**dhaL phosphoenolpyruvate--dihydroxyacetone phosphotransferase subunit DhaL in Haloferax volcanii**

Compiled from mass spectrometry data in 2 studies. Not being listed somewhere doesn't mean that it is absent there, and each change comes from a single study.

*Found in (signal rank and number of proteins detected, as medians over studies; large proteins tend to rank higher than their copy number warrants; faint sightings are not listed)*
cultured cells | rank 120 of 2200 (1 study)

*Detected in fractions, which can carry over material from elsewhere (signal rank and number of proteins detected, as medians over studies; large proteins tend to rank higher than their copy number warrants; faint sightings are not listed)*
cultured cells, soluble fraction | rank 44 of 2200 (1 study)
cultured cells, membranes | rank 180 of 2200 (1 study)